## Plasma proteome of wild-type C57BL/6N mice

Blood was taken by retro-orbital puncture under isoflurane anaesthesia from 16-week-old wild-type C57BL/6N mice of both sexes, kept as controls for Lat and Mx2 knockout lines. Plasma was separated in lithium-heparin tubes and digested on a filter before label-free LC-MS/MS. Because heparin prevents clotting, fibrinogen and other clotting factors stay in the sample.

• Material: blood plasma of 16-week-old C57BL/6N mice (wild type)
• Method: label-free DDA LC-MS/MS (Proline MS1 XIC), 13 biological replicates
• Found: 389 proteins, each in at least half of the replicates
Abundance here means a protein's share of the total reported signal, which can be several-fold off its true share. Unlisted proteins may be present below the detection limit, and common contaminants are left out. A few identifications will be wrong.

Albumin (Alb) [P07724]: 370000 ppm; Pregnancy zone protein (Pzp) [Q61838]: 69000 ppm; Apolipoprotein A-I (Apoa1) [Q00623]: 58000 ppm; Serotransferrin (Tf) [Q921I1]: 57000 ppm; Complement C3 (C3) [P01027]: 51000 ppm; Hemopexin (Hpx) [Q91X72]: 23000 ppm; Murinoglobulin-1 (Mug1) [P28665]: 17000 ppm; Carboxylesterase 1C (Ces1c) [P23953]: 16000 ppm.
Kininogen-1 (Kng1) [O08677]: 15000 ppm; Apolipoprotein A-IV (Apoa4) [P06728]: 14000 ppm; Vitamin D-binding protein (Gc) [P21614]: 12000 ppm; Plasminogen (Plg) [P20918]: 11000 ppm; Alpha-2-HS-glycoprotein (Ahsg) [P29699]: 11000 ppm; Fibrinogen alpha chain (Fga) [E9PV24]: 11000 ppm; Fibrinogen beta chain (Fgb) [Q8K0E8]: 10000 ppm; Fibrinogen gamma chain (Fgg) [Q8VCM7]: 9900 ppm.
Ceruloplasmin (Cp) [Q61147]: 8800 ppm; Serine protease inhibitor A3K (Serpina3k) [P07759]: 6900 ppm; Gelsolin (Gsn) [P13020]: 6200 ppm; Apolipoprotein A-II (Apoa2) [P09813]: 6000 ppm; Antithrombin-III (Serpinc1) [P32261]: 6000 ppm; Apolipoprotein E (Apoe) [P08226]: 5700 ppm; Alpha-1-antitrypsin 1-2 (Serpina1b) [P22599]: 5700 ppm; Inter alpha-trypsin inhibitor, heavy chain 4 (Itih4) [A6X935]: 5400 ppm.
Prothrombin (F2) [P19221]: 5200 ppm; Complement factor B (Cfb) [P04186]: 5100 ppm; Immunoglobulin heavy constant gamma 2B (Ighg2b) [P01867]: 4900 ppm; Alpha-1-antitrypsin 1-4 (Serpina1d) [Q00897]: 4700 ppm; Complement factor H (Cfh) [P06909]: 4200 ppm; Immunoglobulin heavy constant mu (Ighm) [P01872]: 4000 ppm; Complement C4-B (C4b) [P01029]: 4000 ppm; Alpha-1-antitrypsin 1-5 (Serpina1e) [Q00898]: 3900 ppm.
Clusterin (Clu) [Q06890]: 3700 ppm; Afamin (Afm) [O89020]: 3400 ppm; Immunoglobulin kappa constant (Igkc) [P01837]: 3100 ppm; Beta-2-glycoprotein 1 (Apoh) [Q01339]: 3100 ppm; Inhibitor of carbonic anhydrase (Inhca) [Q9DBD0]: 3100 ppm; Alpha-2-antiplasmin (Serpinf2) [Q61247]: 2900 ppm; Apolipoprotein B-100 (Apob) [E9Q414]: 2800 ppm; Inter-alpha-trypsin inhibitor heavy chain H2 (Itih2) [Q61703]: 2700 ppm.
Fibronectin (Fn1) [P11276]: 2700 ppm; Complement C5 (C5) [P06684]: 2600 ppm; Histidine-rich glycoprotein (Hrg) [Q9ESB3]: 2500 ppm; Complement factor I (Cfi) [Q61129]: 2500 ppm; Inter-alpha-trypsin inhibitor heavy chain H1 (Itih1) [Q61702]: 2400 ppm; Complement factor D (Cfd) [P03953]: 2300 ppm; Apolipoprotein C-III (Apoc3) [P33622]: 2200 ppm; Plasma kallikrein (Klkb1) [P26262]: 2100 ppm.
Ig gamma-3 chain C region (P03987): 2100 ppm; Serum paraoxonase/arylesterase 1 (Pon1) [P52430]: 2100 ppm; Carboxypeptidase N subunit 2 (Cpn2) [Q9DBB9]: 1900 ppm; Phosphatidylinositol-glycan-specific phospholipase D (Gpld1) [O70362]: 1900 ppm; Alpha-1B-glycoprotein (A1bg) [Q19LI2]: 1800 ppm, seen in 11 of 13; Corticosteroid-binding globulin (Serpina6) [Q06770]: 1800 ppm; Ig gamma-2A chain C region secreted form (P01864): 1800 ppm; Vitronectin (Vtn) [P29788]: 1700 ppm.
Plasma protease C1 inhibitor (Serping1) [P97290]: 1700 ppm; Ig gamma-1 chain C region secreted form (Ighg1) [P01868]: 1600 ppm; Leukemia inhibitory factor receptor (Lifr) [P42703]: 1600 ppm; Alpha-1-acid glycoprotein 1 (Orm1) [Q60590]: 1500 ppm; Fetuin-B (Fetub) [Q9QXC1]: 1500 ppm; Complement component C8 beta chain (C8b) [Q8BH35]: 1400 ppm; Complement component C8 alpha chain (C8a) [Q8K182]: 1300 ppm; H-2 class I histocompatibility antigen, Q10 alpha chain (H2-Q10) [P01898]: 1200 ppm.
Epidermal growth factor receptor (Egfr) [Q01279]: 1100 ppm; Inter-alpha-trypsin inhibitor heavy chain H3 (Itih3) [Q61704]: 1100 ppm; Thrombospondin-1 (Thbs1) [P35441]: 1000 ppm; Glutathione peroxidase 3 (Gpx3) [P46412]: 990 ppm; Protein AMBP (Ambp) [Q07456]: 970 ppm; Complement component C9 (C9) [P06683]: 900 ppm; Interleukin-1 receptor accessory protein (Il1rap) [Q61730]: 880 ppm; Heparin cofactor 2 (Serpind1) [P49182]: 850 ppm.
Beta-2-microglobulin (B2m) [P01887]: 840 ppm; Serine protease inhibitor A3N (Serpina3n) [Q91WP6]: 810 ppm; Ig kappa chain V-II region 26-10 (P01631): 790 ppm; Apolipoprotein C-I (Apoc1) [P34928]: 760 ppm; Zinc-alpha-2-glycoprotein (Azgp1) [Q64726]: 710 ppm; Coagulation factor X (F10) [O88947]: 700 ppm; Sulfhydryl oxidase 1 (Qsox1) [Q8BND5]: 700 ppm; Carboxypeptidase N catalytic chain (Cpn1) [Q9JJN5]: 690 ppm.
Ig alpha chain C region (P01878): 680 ppm; Ig heavy chain V region AC38 205.12 (P06330): 660 ppm; Lumican (Lum) [P51885]: 650 ppm; Mannose-binding protein C (Mbl2) [P41317]: 650 ppm; Complement component C8 gamma chain (C8g) [Q8VCG4]: 650 ppm; Carbonic anhydrase 2 (Ca2) [P00920]: 650 ppm; Mannose-binding protein A (Mbl1) [P39039]: 610 ppm; Histone deacetylase complex subunit SAP25 (Sap25) [Q1EHW4]: 580 ppm.
Coagulation factor XIII A chain (F13a1) [Q8BH61]: 570 ppm; Properdin (Cfp) [P11680]: 570 ppm; Retinol-binding protein 4 (Rbp4) [Q00724]: 540 ppm; Apolipoprotein M (Apom) [Q9Z1R3]: 540 ppm; Coagulation factor XII (F12) [Q80YC5]: 520 ppm; Coagulation factor V (F5) [O88783]: 480 ppm; Transthyretin (Ttr) [P07309]: 470 ppm; Platelet factor 4 (Pf4) [Q9Z126]: 450 ppm.
Serum amyloid A-4 protein (Saa4) [P31532]: 420 ppm; Peroxiredoxin-2 (Prdx2) [Q61171]: 400 ppm; Insulin-like growth factor-binding protein complex acid labile subunit (Igfals) [P70389]: 390 ppm; Adiponectin (Adipoq) [Q60994]: 360 ppm; Angiotensinogen (Agt) [P11859]: 360 ppm; C-reactive protein (Crp) [P14847]: 350 ppm; Coagulation factor XIII B chain (F13b) [Q07968]: 340 ppm; Complement C1q subcomponent subunit A (C1qa) [P98086]: 330 ppm.
Complement C1q subcomponent subunit B (C1qb) [P14106]: 320 ppm; Odorant-binding protein 1a (Obp1a) [Q9D3H2]: 320 ppm; Selenoprotein P (Selenop) [P70274]: 310 ppm; Complement C1r-A subcomponent (C1ra) [Q8CG16]: 310 ppm; Protein Z-dependent protease inhibitor (Serpina10) [Q8R121]: 310 ppm; Phosphatidylcholine-sterol acyltransferase (Lcat) [P16301]: 300 ppm; Complement C1q subcomponent subunit C (C1qc) [Q02105]: 280 ppm; Serine protease inhibitor A3M (Serpina3m) [Q03734]: 280 ppm.
Pigment epithelium-derived factor (Serpinf1) [P97298]: 270 ppm; Mannan-binding lectin serine protease 2 (Masp2) [Q91WP0]: 270 ppm; Complement C1s-1 subcomponent (C1s1) [Q8CG14]: 260 ppm; Apolipoprotein D (Apod) [P51910]: 240 ppm; Carboxypeptidase B2 (Cpb2) [Q9JHH6]: 240 ppm; CD5 antigen-like (Cd5l) [Q9QWK4]: 240 ppm; Serum amyloid P-component (Apcs) [P12246]: 220 ppm; Hepatocyte growth factor activator serine protease (Hgfac) [Q9R098]: 220 ppm.
Complement C2 (C2) [P21180]: 220 ppm; Immunoglobulin kappa chain variable 12-41 (Igkv12-41) [P01635]: 220 ppm; N-acetylmuramoyl-L-alanine amidase (Pglyrp2) [Q8VCS0]: 200 ppm; Apolipoprotein C-IV (Apoc4) [Q61268]: 190 ppm; C4b-binding protein (C4bpa) [P08607]: 190 ppm; Alpha-2-macroglobulin-P (A2m) [Q6GQT1]: 180 ppm; Ficolin-1 (Fcn1) [O70165]: 180 ppm; Apolipoprotein C-II (Apoc2) [Q05020]: 180 ppm.
Pyruvate kinase PKM (Pkm) [P52480]: 180 ppm; Mannan-binding lectin serine protease 1 (Masp1) [P98064]: 170 ppm; Phospholipid transfer protein (Pltp) [P55065]: 170 ppm; Macrophage colony-stimulating factor 1 receptor (Csf1r) [P09581]: 160 ppm; Carbonic anhydrase 1 (Ca1) [P13634]: 160 ppm; Immunoglobulin J chain (Jchain) [P01592]: 150 ppm; Ig lambda-1 chain C region (P01843): 150 ppm; Cathepsin B (Ctsb) [P10605]: 150 ppm.
Proteasome subunit beta type-2 (Psmb2) [Q9R1P3]: 150 ppm; Flavin reductase (NADPH) (Blvrb) [Q923D2]: 140 ppm; Ig kappa chain V-V region MOPC 149 (P01636): 140 ppm; Extracellular matrix protein 1 (Ecm1) [Q61508]: 130 ppm; Bisphosphoglycerate mutase (Bpgm) [P15327]: 130 ppm; Platelet glycoprotein Ib alpha chain (Gp1ba) [O35930]: 130 ppm; Transcobalamin-2 (Tcn2) [O88968]: 130 ppm; Immunoglobulin kappa chain variable 6-17 (Igkv6-17) [P01633]: 120 ppm.
Factor VII-activating protease (Habp2) [Q8K0D2]: 120 ppm; Proteasome subunit alpha type-1 (Psma1) [Q9R1P4]: 120 ppm; Tetranectin (Clec3b) [P43025]: 120 ppm; Glyceraldehyde-3-phosphate dehydrogenase (Gapdh) [P16858]: 120 ppm; Coagulation factor IX (F9) [P16294]: 110 ppm; Vitamin K-dependent protein C (Proc) [P33587]: 110 ppm; Ig heavy chain V region 6.96 (P18528): 110 ppm; Vitamin K-dependent protein S (Pros1) [Q08761]: 110 ppm.
Secretoglobin family 2B member 20 (Scgb2b20) [Q9JI02]: 110 ppm; Vitamin K-dependent protein Z (Proz) [Q9CQW3]: 100 ppm; Polyubiquitin-B (Ubb) [P0CG49]: 100 ppm; EGF-containing fibulin-like extracellular matrix protein 1 (Efemp1) [Q8BPB5]: 100 ppm; Glutathione S-transferase omega-1 (Gsto1) [O09131]: 100 ppm; Fibulin-1 (Fbln1) [Q08879]: 98 ppm; Major urinary protein 2 (Mup2) [P11589]: 97 ppm; Talin-1 (Tln1) [P26039]: 95 ppm.
Transferrin receptor protein 1 (Tfrc) [Q62351]: 93 ppm; Periostin (Postn) [Q62009]: 92 ppm; Ig kappa chain V-VI region XRPC 44 (P01675): 92 ppm; Liver carboxylesterase 1 (Ces1) [Q8VCC2]: 87 ppm, seen in 12 of 13; Collagen alpha-1(I) chain (Col1a1) [P11087]: 86 ppm; Odorant-binding protein 1b (Obp1b) [A2AEP0]: 82 ppm, seen in 12 of 13; Fructose-bisphosphate aldolase A (Aldoa) [P05064]: 81 ppm; Parvalbumin alpha (Pvalb) [P32848]: 80 ppm.
Ig kappa chain V-V region L6 (P01638): 79 ppm; Immunoglobulin kappa chain variable 9-120 (Igkv9-120) [P01639]: 79 ppm; Ig kappa chain V-IV region S107B (P01680): 78 ppm; Peptidase inhibitor 16 (Pi16) [Q9ET66]: 78 ppm; Immunoglobulin kappa variable 5-48 (Igkv5-48) [P01642]: 77 ppm; Catalase (Cat) [P24270]: 68 ppm; Alpha-amylase 1 (Amy1) [P00687]: 66 ppm; Peptidyl-prolyl cis-trans isomerase A (Ppia) [P17742]: 65 ppm.
Ig kappa chain V-VI region NQ6-8.3.1 (P04943): 63 ppm; Angiotensin-converting enzyme (Ace) [P09470]: 62 ppm; Creatine kinase M-type (Ckm) [P07310]: 62 ppm; Carboxypeptidase Q (Cpq) [Q9WVJ3]: 58 ppm; Interferon alpha/beta receptor 2 (Ifnar2) [O35664]: 58 ppm; Biotinidase (Btd) [Q8CIF4]: 57 ppm; Cholinesterase (Bche) [Q03311]: 57 ppm; Hepatocyte growth factor-like protein (Mst1) [P26928]: 57 ppm.
Actin, alpha cardiac muscle 1 (Actc1) [P68033]: 56 ppm; Ig heavy chain V region 441 (P01806): 56 ppm; Pyrethroid hydrolase Ces2e (Ces2e) [Q8BK48]: 55 ppm; Mannosyl-oligosaccharide 1,2-alpha-mannosidase IA (Man1a1) [P45700]: 55 ppm; Heat shock cognate 71 kDa protein (Hspa8) [P63017]: 52 ppm; Vascular cell adhesion protein 1 (Vcam1) [P29533]: 51 ppm; Coagulation factor VII (F7) [P70375]: 51 ppm; Lysosomal alpha-mannosidase (Man2b1) [O09159]: 51 ppm.
Transforming growth factor-beta-induced protein ig-h3 (Tgfbi) [P82198]: 50 ppm; Alpha-1-acid glycoprotein 2 (Orm2) [P07361]: 49 ppm; Profilin-1 (Pfn1) [P62962]: 49 ppm; Vinculin (Vcl) [Q64727]: 48 ppm; Prosaposin (Psap) [Q61207]: 47 ppm; Secreted phosphoprotein 24 (Spp2) [Q8K1I3]: 47 ppm; Thyroxine-binding globulin (Serpina7) [P61939]: 46 ppm; Neural cell adhesion molecule 1 (Ncam1) [P13595]: 45 ppm.
Ig kappa chain V-V region HP 91A3 (P01648): 44 ppm; Thrombospondin-4 (Thbs4) [Q9Z1T2]: 42 ppm; Vascular endothelial growth factor receptor 3 (Flt4) [P35917]: 42 ppm; Ig heavy chain V region MOPC 21 (P01783): 41 ppm; von Willebrand factor (Vwf) [Q8CIZ8]: 40 ppm; Elongation factor 1-alpha 1 (Eef1a1) [P10126]: 40 ppm; Glutathione peroxidase 1 (Gpx1) [P11352]: 39 ppm; Metalloproteinase inhibitor 3 (Timp3) [P39876]: 38 ppm.
Ig heavy chain V region MOPC 47A (P01786): 34 ppm; Ig kappa chain V-II region 7S34.1 (P01630): 34 ppm; Ig lambda-1 chain V region (P01723): 33 ppm; C-type lectin domain family 11 member A (Clec11a) [O88200]: 33 ppm; Platelet-activating factor acetylhydrolase (Pla2g7) [Q60963]: 33 ppm; Lysosomal protective protein (Ctsa) [P16675]: 33 ppm; ADP-ribosylation factor GTPase-activating protein 2 (Arfgap2) [Q99K28]: 32 ppm; Fermitin family homolog 3 (Fermt3) [Q8K1B8]: 30 ppm.
Prenylcysteine oxidase 1 (Pcyox1) [Q9CQF9]: 30 ppm; Ig kappa chain V-III region PC 7043 (P01665): 30 ppm; L-lactate dehydrogenase A chain (Ldha) [P06151]: 30 ppm; Ig kappa chain V-III region PC 2880/PC 1229 (P01654): 28 ppm; Extracellular superoxide dismutase [Cu-Zn] (Sod3) [O09164]: 28 ppm; Endoplasmic reticulum chaperone BiP (Hspa5) [P20029]: 28 ppm; Myosin-9 (Myh9) [Q8VDD5]: 27 ppm, seen in 12 of 13; Lipopolysaccharide-binding protein (Lbp) [Q61805]: 27 ppm.
GTP-binding nuclear protein Ran (Ran) [P62827]: 27 ppm; Ig heavy chain V region 108A (Igh-VJ558) [P01758]: 26 ppm; Lysozyme C-2 (Lyz2) [P08905]: 26 ppm; Cofilin-1 (Cfl1) [P18760]: 26 ppm; Purine nucleoside phosphorylase (Pnp) [P23492]: 26 ppm, seen in 12 of 13; Ig heavy chain V region 5-84 (P18525): 26 ppm; Transitional endoplasmic reticulum ATPase (Vcp) [Q01853]: 26 ppm; Proteasome subunit alpha type-6 (Psma6) [Q9QUM9]: 25 ppm.
Cytochrome c, somatic (Cycs) [P62897]: 25 ppm; Intercellular adhesion molecule 1 (Icam1) [P13597]: 25 ppm; Ig heavy chain V region 102 (P01750): 25 ppm; Plastin-2 (Lcp1) [Q61233]: 24 ppm; Hepatic triacylglycerol lipase (Lipc) [P27656]: 24 ppm; Insulin-like growth factor-binding protein 3 (Igfbp3) [P47878]: 24 ppm; SPARC-like protein 1 (Sparcl1) [P70663]: 24 ppm; Actin, cytoplasmic 1 (Actb) [P60710]: 24 ppm.
Cadherin-5 (Cdh5) [P55284]: 24 ppm; Transketolase (Tkt) [P40142]: 23 ppm; Proteasome subunit alpha type-5 (Psma5) [Q9Z2U1]: 21 ppm; Filamin-A (Flna) [Q8BTM8]: 21 ppm; Haptoglobin (Hp) [Q61646]: 21 ppm; Alpha-enolase (Eno1) [P17182]: 21 ppm; Collagen alpha-2(I) chain (Col1a2) [Q01149]: 21 ppm; Platelet glycoprotein V (Gp5) [O08742]: 20 ppm.
Cathepsin E (Ctse) [P70269]: 20 ppm; CD44 antigen (Cd44) [P15379]: 20 ppm; Malate dehydrogenase, cytoplasmic (Mdh1) [P14152]: 20 ppm; Immunoglobulin lambda variable 2 (P01728): 19 ppm; Cytosol aminopeptidase (Lap3) [Q9CPY7]: 19 ppm; Chymotrypsin-like elastase family member 2A (Cela2a) [P05208]: 18 ppm; Aldehyde dehydrogenase 1A1 (Aldh1a1) [P24549]: 18 ppm; Prolyl endopeptidase FAP (Fap) [P97321]: 18 ppm.
Ig lambda-2 chain C region (Iglc2) [P01844]: 18 ppm; Peroxiredoxin-6 (Prdx6) [O08709]: 17 ppm; Lactoylglutathione lyase (Glo1) [Q9CPU0]: 17 ppm, seen in 11 of 13; Tenascin (Tnc) [Q80YX1]: 16 ppm; MLV-related proviral Env polyprotein (P10404): 16 ppm; Apolipoprotein F (Apof) [Q91V80]: 16 ppm; Beta-enolase (Eno3) [P21550]: 16 ppm; Murinoglobulin-2 (Mug2) [P28666]: 15 ppm.
Triosephosphate isomerase (Tpi1) [P17751]: 15 ppm; Thioredoxin (Txn) [P10639]: 15 ppm, seen in 12 of 13; Proteasome subunit alpha type-3 (Psma3) [O70435]: 15 ppm; Peptidyl-prolyl cis-trans isomerase C (Ppic) [P30412]: 15 ppm; Chymotrypsin-like elastase family member 1 (Cela1) [Q91X79]: 15 ppm; Parkinson disease protein 7 homolog (Park7) [Q99LX0]: 15 ppm, seen in 11 of 13; L-selectin (Sell) [P18337]: 14 ppm; Insulin-like growth factor-binding protein 4 (Igfbp4) [P47879]: 14 ppm.
Ig heavy chain V regions TEPC 15/S107/HPCM1/HPCM2/HPCM3 (P01787): 14 ppm, seen in 12 of 13; Alpha-synuclein (Snca) [O55042]: 14 ppm, seen in 11 of 13; Ubiquitin-like protein ISG15 (Isg15) [Q64339]: 13 ppm; Tubulin alpha-1B chain (Tuba1b) [P05213]: 13 ppm, seen in 12 of 13; Cystatin-C (Cst3) [P21460]: 13 ppm; Adenylyl cyclase-associated protein 1 (Cap1) [P40124]: 13 ppm, seen in 12 of 13; Transgelin-2 (Tagln2) [Q9WVA4]: 13 ppm; Band 3 anion transport protein (Slc4a1) [P04919]: 12 ppm, seen in 11 of 13.
Complement C1s-1 subcomponent (C1s2) [Q8CFG8]: 12 ppm; 14-3-3 protein zeta/delta (Ywhaz) [P63101]: 12 ppm; Acylamino-acid-releasing enzyme (Apeh) [Q8R146]: 12 ppm, seen in 11 of 13; Proteasome subunit beta type-4 (Psmb4) [P99026]: 12 ppm; Phosphoglycerate kinase 1 (Pgk1) [P09411]: 12 ppm; Protein CTLA-2-alpha (Ctla2a) [P12399]: 12 ppm; Tubulin beta-1 chain (Tubb1) [A2AQ07]: 12 ppm, seen in 12 of 13; Acylcarnitine hydrolase (Ces2c) [Q91WG0]: 12 ppm, seen in 11 of 13.
Thymosin beta-4 (Tmsb4x) [P20065]: 12 ppm; Plexin domain-containing protein 2 (Plxdc2) [Q9DC11]: 11 ppm; Protein S100-A9 (S100a9) [P31725]: 11 ppm; Aldehyde dehydrogenase, dimeric NADP-preferring (Aldh3a1) [P47739]: 11 ppm; Proteasome subunit alpha type-4 (Psma4) [Q9R1P0]: 11 ppm; Peroxiredoxin-1 (Prdx1) [P35700]: 11 ppm; Endoplasmin (Hsp90b1) [P08113]: 11 ppm; Proteasome subunit beta type-6 (Psmb6) [Q60692]: 10 ppm.
Myosin light polypeptide 6 (Myl6) [Q60605]: 10 ppm; WD repeat-containing protein 1 (Wdr1) [O88342]: 10 ppm; Tropomyosin alpha-4 chain (Tpm4) [Q6IRU2]: 10 ppm, seen in 11 of 13; Ig heavy chain V region MOPC 141 (P01819): 10 ppm, seen in 12 of 13; Proteasome subunit alpha type-7 (Psma7) [Q9Z2U0]: 10 ppm, seen in 12 of 13; Hemoglobin subunit epsilon-Y2 (Hbb-y) [P02104]: 9.2 ppm, seen in 12 of 13; Chymotrypsinogen B (Ctrb1) [Q9CR35]: 8.8 ppm; Collagen alpha-1(III) chain (Col3a1) [P08121]: 8.7 ppm, seen in 12 of 13.
Glutamate--cysteine ligase regulatory subunit (Gclm) [O09172]: 8.7 ppm; Ig heavy chain V region 93G7 (P01746): 8.7 ppm, seen in 10 of 13; Tubulin alpha-4A chain (Tuba4a) [P68368]: 8.6 ppm, seen in 12 of 13; Ig lambda-3 chain C region (Iglc3) [P01845]: 8.5 ppm, seen in 12 of 13; Di-N-acetylchitobiase (Ctbs) [Q8R242]: 8.4 ppm; C-C motif chemokine 8 (Ccl8) [Q9Z121]: 8 ppm, seen in 11 of 13; Cathepsin Z (Ctsz) [Q9WUU7]: 7.8 ppm; Hepcidin (Hamp) [Q9EQ21]: 7.8 ppm.
Pleckstrin (Plek) [Q9JHK5]: 7.6 ppm, seen in 11 of 13; Insulin-like growth factor-binding protein 5 (Igfbp5) [Q07079]: 7.5 ppm; Resistin-like gamma (Retnlg) [Q8K426]: 7.5 ppm, seen in 12 of 13; Superoxide dismutase [Cu-Zn] (Sod1) [P08228]: 7.3 ppm, seen in 10 of 13; Antileukoproteinase (Slpi) [P97430]: 7.2 ppm, seen in 10 of 13; Macrophage migration inhibitory factor (Mif) [P34884]: 7.2 ppm, seen in 9 of 13; Gamma-glutamyl hydrolase (Ggh) [Q9Z0L8]: 7 ppm; Destrin (Dstn) [Q9R0P5]: 7 ppm, seen in 12 of 13.
Serum amyloid A-1 protein (Saa1) [P05366]: 6.9 ppm, seen in 8 of 13; Insulin-like growth factor-binding protein 2 (Igfbp2) [P47877]: 6.8 ppm, seen in 10 of 13; Serglycin (Srgn) [P13609]: 6.8 ppm, seen in 11 of 13; Cadherin-1 (Cdh1) [P09803]: 6.5 ppm, seen in 12 of 13; Fibrinogen-like protein 1 (Fgl1) [Q71KU9]: 6.4 ppm, seen in 11 of 13; Moesin (Msn) [P26041]: 6.4 ppm; Glutathione S-transferase A4 (Gsta4) [P24472]: 6.3 ppm, seen in 12 of 13; Coronin-1A (Coro1a) [O89053]: 6.2 ppm.
Adhesion G protein-coupled receptor F5 (Adgrf5) [G5E8Q8]: 5.9 ppm, seen in 11 of 13; Proteasome subunit beta type-1 (Psmb1) [O09061]: 5.8 ppm, seen in 11 of 13; Uromodulin (Umod) [Q91X17]: 5.7 ppm, seen in 11 of 13; Major urinary protein 3 (Mup3) [P04939]: 5.5 ppm, seen in 11 of 13; Adenosine 5'-monophosphoramidase HINT1 (Hint1) [P70349]: 5.5 ppm; Alpha-1-antitrypsin 1-1 (Serpina1a) [P07758]: 5.5 ppm; Proteasome subunit beta type-3 (Psmb3) [Q9R1P1]: 5.4 ppm; Xaa-Pro dipeptidase (Pepd) [Q11136]: 5.4 ppm, seen in 11 of 13.
Myosin-3 (Myh3) [P13541]: 5.3 ppm, seen in 11 of 13; Progranulin (Grn) [P28798]: 5.1 ppm; Rho GDP-dissociation inhibitor 1 (Arhgdia) [Q99PT1]: 5.1 ppm, seen in 11 of 13; NADP-dependent malic enzyme (Me1) [P06801]: 5 ppm; Calmodulin-1 (Calm1) [P0DP26]: 5 ppm; Adhesion G protein-coupled receptor E5 (Adgre5) [Q9Z0M6]: 5 ppm; 72 kDa type IV collagenase (Mmp2) [P33434]: 5 ppm; Ras-related C3 botulinum toxin substrate 1 (Rac1) [P63001]: 4.6 ppm, seen in 9 of 13.
Sorbitol dehydrogenase (Sord) [Q64442]: 4.6 ppm, seen in 9 of 13; Serine protease inhibitor A3C (Serpina3c) [P29621]: 4.6 ppm; Collectin-11 (Colec11) [Q3SXB8]: 4.4 ppm; Receptor-type tyrosine-protein phosphatase gamma (Ptprg) [Q05909]: 4.3 ppm, seen in 12 of 13; Fructose-bisphosphate aldolase B (Aldob) [Q91Y97]: 4.2 ppm, seen in 11 of 13; Ubiquitin-like modifier-activating enzyme 1 (Uba1) [Q02053]: 4.1 ppm, seen in 11 of 13; Pancreatic alpha-amylase 2a5 (Amy2a5) [P00688]: 4.1 ppm; Proteasome subunit beta type-5 (Psmb5) [O55234]: 4 ppm.
Ig heavy chain V region 3 (Ighv1-61) [P01749]: 4 ppm, seen in 12 of 13; Lactotransferrin (Ltf) [P08071]: 3.8 ppm, seen in 12 of 13; Coagulation factor XI (F11) [Q91Y47]: 3.7 ppm, seen in 12 of 13; Polymeric immunoglobulin receptor (Pigr) [O70570]: 3.7 ppm, seen in 11 of 13; Ig kappa chain V-V region HP 124E1 (P01647): 3.6 ppm, seen in 10 of 13; Extracellular serine/threonine protein kinase FAM20C (Fam20c) [Q5MJS3]: 3.6 ppm; H-2 class I histocompatibility antigen, K-K alpha chain (H2-K1) [P04223]: 3.6 ppm, seen in 9 of 13; Eukaryotic translation initiation factor 5A-1 (Eif5a) [P63242]: 3.5 ppm.
Acyl-CoA-binding protein (Dbi) [P31786]: 3.4 ppm, seen in 8 of 13; Napsin-A (Napsa) [O09043]: 3.4 ppm, seen in 11 of 13; Histone H4 (H4c1) [P62806]: 3.2 ppm, seen in 10 of 13; Ras-related protein Rap-1A (Rap1a) [P62835]: 3.2 ppm; Interleukin-1 receptor type 2 (Il1r2) [P27931]: 3.1 ppm, seen in 7 of 13; Angiopoietin-related protein 3 (Angptl3) [Q9R182]: 3 ppm, seen in 12 of 13; Amino acid transporter heavy chain SLC3A2 (Slc3a2) [P10852]: 2.9 ppm, seen in 8 of 13; Rab GDP dissociation inhibitor beta (Gdi2) [Q61598]: 2.9 ppm, seen in 11 of 13.
Glutathione S-transferase Mu 1 (Gstm1) [P10649]: 2.7 ppm, seen in 9 of 13; Translationally-controlled tumor protein (Tpt1) [P63028]: 2.6 ppm, seen in 9 of 13; Alpha-actinin-1 (Actn1) [Q7TPR4]: 2.5 ppm, seen in 10 of 13; Out at first protein homolog (Oaf) [Q8QZR4]: 2.5 ppm, seen in 10 of 13; H-2 class I histocompatibility antigen, D-B alpha chain (H2-D1) [P01899]: 2.4 ppm, seen in 11 of 13; Alcohol dehydrogenase 1 (Adh1) [P00329]: 2.2 ppm, seen in 9 of 13; Dentin sialophosphoprotein (Dspp) [P97399]: 1.9 ppm, seen in 11 of 13; Methanethiol oxidase (Selenbp1) [P17563]: 1.9 ppm, seen in 7 of 13.
Heat shock protein HSP 90-beta (Hsp90ab1) [P11499]: 1.9 ppm, seen in 12 of 13; Nucleoside diphosphate kinase A (Nme1) [P15532]: 1.9 ppm, seen in 9 of 13; 14-3-3 protein gamma (Ywhag) [P61982]: 1.8 ppm, seen in 11 of 13; Heat shock 70 kDa protein 4 (Hspa4) [Q61316]: 1.7 ppm, seen in 8 of 13; Dehydrogenase/reductase SDR family member 11 (Dhrs11) [Q3U0B3]: 1.7 ppm, seen in 8 of 13; Actin-related protein 2/3 complex subunit 4 (Arpc4) [P59999]: 1.5 ppm, seen in 9 of 13; Myosin regulatory light polypeptide 9 (Myl9) [Q9CQ19]: 1.3 ppm, seen in 8 of 13; Phosphatidylethanolamine-binding protein 1 (Pebp1) [P70296]: 1.3 ppm, seen in 9 of 13.
Desmoglein-2 (Dsg2) [O55111]: 1 ppm, seen in 10 of 13; Stefin-1 (Stfa1) [P35175]: 0.89 ppm, seen in 10 of 13; Multimerin-1 (Mmrn1) [B2RPV6]: 0.84 ppm, seen in 8 of 13; Alpha-actinin-4 (Actn4) [P57780]: 0.59 ppm, seen in 8 of 13; Keratin, type I cytoskeletal 18 (Krt18) [P05784]: 0.51 ppm, seen in 9 of 13.

Albumin leads, followed by the classic liver-secreted plasma proteins: transferrin, apolipoproteins, complement C3, protease inhibitors and the three fibrinogen chains. Pregnancy zone protein, murinoglobulin-1 and carboxylesterase 1C rank high, as expected for mouse, where these circulate at much higher levels than their human counterparts. Haemoglobin alpha and beta chains are among the top ten, which points to some red cell lysis during blood collection.